**SRP receptor subunit alpha (srpra) in Danio rerio**

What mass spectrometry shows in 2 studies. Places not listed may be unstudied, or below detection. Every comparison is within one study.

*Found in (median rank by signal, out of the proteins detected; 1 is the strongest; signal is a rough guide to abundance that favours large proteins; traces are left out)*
- liver [no. 1500 of 5200 (1 study)]
- PAC2 cells [no. 2200 of 6400 (1 study)]

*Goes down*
- zebrafish PAC2 embryonic cell line cultured cells; day 14 (stationary phase) vs day 8 (exponential phase): 1.6-fold (n=4)
- zebrafish PAC2 embryonic cell line cultured cells; day 28 (late stationary phase) vs day 4 (early exponential phase): 1.5-fold (n=3)
- zebrafish PAC2 embryonic cell line cultured cells; day 18 (early stationary phase) vs day 7 (mid-exponential phase): 1.7-fold (n=3)